GLYMA_20G024800 – Pyruvate kinase in Glycine max

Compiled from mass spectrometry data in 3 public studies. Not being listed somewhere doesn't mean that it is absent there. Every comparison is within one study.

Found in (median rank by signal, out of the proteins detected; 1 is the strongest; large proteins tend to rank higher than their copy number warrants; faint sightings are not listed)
• root  #250 of 5500 (1 study)
• alternative protein food  #580 of 4300 (1 study)
• tofu  #590 of 1300 (1 study)